**STARD4, StAR-related lipid transfer protein 4, Homo sapiens [Q96DR4]**

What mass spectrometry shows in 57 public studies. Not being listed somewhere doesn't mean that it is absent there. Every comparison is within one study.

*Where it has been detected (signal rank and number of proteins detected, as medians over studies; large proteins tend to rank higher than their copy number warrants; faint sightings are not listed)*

- DLD-1 cells [#2600 of 7800 (2 studies, 990 to 4200)]
- pancreatic duct-like organoids [#2300 of 3900 (1 study)]
- lung microvascular endothelial cells [#2800 of 4600 (1 study)]
- intestinal organoid monolayers (Homo sapiens with microbial community) [#3500 of 6300 (1 study)]
- intestinal epithelial cell monolayers [#3300 of 5500 (1 study)]
- SW1463 cells [#4200 of 8600 (1 study)]
- SW480 cells [#4200 of 8500 (3 studies, 1100 to 4300)]
- SK-N-BE(2)-C cells [#3300 of 4700 (1 study)]
- jejunal enteroids [#4200 of 6700 (1 study)]
- iPSC-derived macrophages [#5000 of 9100 (1 study)]
- LS1034 cells [#4800 of 7900 (1 study)]
- SH-SY5Y cells [#4700 of 7500 (1 study)]
- induced pluripotent stem cells [#5200 of 8800 (4 studies, 2900 to 6100)]
- HAP1 cells [#4800 of 7600 (1 study)]
- Ramos cells [#4700 of 6800 (1 study)]
- RC-K8 cells [#5100 of 7800 (1 study)]
- colon organoids [#5100 of 7400 (1 study)]
- SK-N-BE(2) cells [#5200 of 7600 (1 study)]
- head and neck squamous cell carcinoma tumor [#5800 of 9200 (1 study)]
- U2OS cells [#5900 of 8700 (1 study)]
- embryoid bodies [#6600 of 9500 (1 study)]
- HCT116 cells [#7000 of 11000 (1 study)]

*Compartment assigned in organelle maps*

- cytosol, including cytoskeleton [NCI-H322 cells]
- cytosol [HEK293 cells]

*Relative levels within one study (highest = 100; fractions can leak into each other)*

- BT-549 cells 100, MDA-MB-231 cells 71, HCC1937 cells 71, SUM185PE cells 70, down to MDA-MB-453 cells 44
- fractions of neural stem cells: cytosol 100, whole 80, nucleus 36

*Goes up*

- 3 µM Compound X (18 h) vs DMSO vehicle, in primary human intrahepatic cholangiocytes grown in culture: 1.7× (n=3)
- covalent PIN1 inhibitor CL74 vs DMSO, in cultured human cells: 1.3× (n=2)
- MG132 (from 2 h after infection) vs no MG132, in vaccinia virus infection at 12 h, in human HFFF-TERT fibroblasts: 1.3× (n=3)
- elesclomol with CuCl2 vs vehicle (DMSO), in human HT-1080 fibrosarcoma cells: 1.3× (n=3)
- 8 uM Bortezomib (4 h) vs untreated, proliferative cells, in human IMR90 lung fibroblasts: 1.7× (n=4)
- 8 uM Bortezomib (4 h) vs untreated, senescent cells, in human IMR90 lung fibroblasts: 1.7× (n=4)
- day 1 vs day 0 of neuronal differentiation, in H9 human embryonic stem cells differentiating into induced neurons by NGN2 induction: 1.6× (n=2)
- iPSC 201B7 vs parental dermal fibroblasts, in human induced pluripotent stem cells 201B7 vs human dermal fibroblasts HDF1388 in culture: quantified only in iPSC (n=3)
- day 60 vs day 5 of maturation, cTnC D65A mutant, in human iPSC-derived cardiomyocytes: 4.4× (n=3)
- day 17 of differentiation vs day 0, in human induced pluripotent stem cells differentiated into keratinocytes in culture: 1.6× (n=5)
- stimulation (anti-CD3/CD28, IL-12, IL-18, 18 h) vs IL-2 only, in IL-2 expanded human MAIT cells isolated from blood and cultured: 3× (n=4)
- long-term estrogen-deprived (LTED) cells in their own estrogen-free medium vs parental cells in normal medium, in human MCF7 breast cancer cells: 2× (n=3)
- 5 uM brequinar (24 h) vs DMSO, in human PaTu-8988T pancreatic cancer cells: 1.8× (n=3)
- differentiated vs undifferentiated, wild type, in human SH-SY5Y neuroblastoma cells: quantified only in Diff WT (n=3)
- hypoxia vs normoxia, both at pH 6.4, in human SW1222 colorectal cancer cells: 2.6× (n=3)
- acidic pH 6.4 vs pH 7.4, both in hypoxia, in human SW1222 colorectal cancer cells: 2.4× (n=3)
- tRNALeu(TAA) transfection vs no tRNA, both with 100 nM camptothecin, in human TOV-112D ovarian cancer cells treated with transfection reagent: 1.5× (n=3)

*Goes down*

- riboflavin-deficient vs 1 µM riboflavin medium, 144 h, in human A375 melanoma cells: 4.2× (n=5)
- A. baumannii outer membrane vesicles (100 μg/ml, 3 h) vs PBS, in human A549 lung epithelial cells: 2.3× (n=5)
- adrenocortical tumour vs normal adrenal tissue, in adrenal gland tissue from children: 3× (n=32)
- Torin vs DMSO, in cultured human cells (FamB set): 1.8× (n=4)
- FBL knockdown vs scrambled control, 48 h, in cultured human cells: 1.4× (n=3)
- 14 days of differentiation (PBS) vs undifferentiated, in human neural stem cells differentiated in culture for 14 days vs human neural stem cells in culture: 2.7× (n=3)
- embryoid body differentiation vs undifferentiated stem cells, in embryoid bodies differentiated from human H9 embryonic stem cells vs human H9 embryonic stem cells: 1.5× (n=3)
- acetaminophen plus interleukin-6 vs interleukin-6 alone, in human HepG2 hepatoma cells: 1.6× (n=3)
- day 4 vs day 0 of neuronal differentiation, in H9 human embryonic stem cells differentiating into induced neurons by NGN2 induction: 2.7× (n=2)
- day 6 vs day 0 of neuronal differentiation, in H9 human embryonic stem cells differentiating into induced neurons by NGN2 induction: 2.8× (n=2)
- day 8 vs day 0 of neuronal differentiation, in H9 human embryonic stem cells differentiating into induced neurons by NGN2 induction: 2.3× (n=2)
- day 10 vs day 0 of neuronal differentiation, in H9 human embryonic stem cells differentiating into induced neurons by NGN2 induction: 2.8× (n=2)
- day 12 vs day 0 of neuronal differentiation, in H9 human embryonic stem cells differentiating into induced neurons by NGN2 induction: 3.3× (n=2)
- passage 0 vs day 17 of differentiation, in human induced pluripotent stem cells differentiated into keratinocytes in culture: 1.6× (n=5)
- day 3 of neuronal differentiation vs undifferentiated iPSCs, in human KOLF2.1J iPSCs differentiated into neurons in culture: 2.5× (n=5)
- day 5 vs day 0 of doxycycline-induced NGN3 differentiation, in human NGN3-inducible iPSC-derived neurons (NGN3m line) differentiated in culture: 1.7× (n=3)
- day 7 of differentiation vs day 0 iPSCs, in human Ff-I01 iPSCs differentiated into hepatocyte-like cells in 2D culture: 1.7× (n=3)
- day 9 of differentiation vs day 0 iPSCs, in human Ff-I01 iPSCs differentiated into hepatocyte-like cells in 2D culture: 2.2× (n=3)
- day 11 of differentiation vs day 0 iPSCs, in human Ff-I01 iPSCs differentiated into hepatocyte-like cells in 2D culture: 2.7× (n=3)
- day 13 of differentiation vs day 0 iPSCs, in human Ff-I01 iPSCs differentiated into hepatocyte-like cells in 2D culture: 2× (n=3)
- chronic BRAF-inhibitor resistant vs parental, both DMSO-treated, in human K029A melanoma cells: 4× (n=3)
- tamoxifen-resistant (TAMR) vs parental, both serum-starved and unstimulated, in human MCF7 breast cancer cells: 2.4× (n=3)
- WEHI-092 (6 h) vs DMSO, in human MDA-MB-231 breast cancer cells: 1.5× (n=5)
- compound T (48 h) vs DMSO, in human NCI-H660 cells: 1.5× (n=3)
- compound T (48 h) vs DMSO, in human PC3 cells: 1.7× (n=3)
- 10 µM TBBPA vs DMSO (8 days), in in vitro differentiated human SGBS adipocytes: quantified only in DMSO 8 days (n=4)
- SW620 vs SW480 cells, in human SW620 colorectal adenocarcinoma cells vs human SW480 colorectal adenocarcinoma cells: 1.6× (n=3)

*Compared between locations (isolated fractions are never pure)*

- nucleus vs whole cell input, in human neural stem cells: 2.2× lower (n=4)
- nucleus vs cytosol, in human neural stem cells: 2.7× lower (n=4)